Glutamylaspartic acid

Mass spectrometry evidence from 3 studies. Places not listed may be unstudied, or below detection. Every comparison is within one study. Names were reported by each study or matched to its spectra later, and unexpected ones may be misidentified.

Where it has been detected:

- feces (Mus musculus): 1 study

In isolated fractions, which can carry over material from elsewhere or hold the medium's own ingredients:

- egg, polar extract (Apis mellifera): 1 study

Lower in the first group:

- human HEK293 cells; TRAP1 knockout vs wild type, both DMSO-treated: 1.6x (n=3)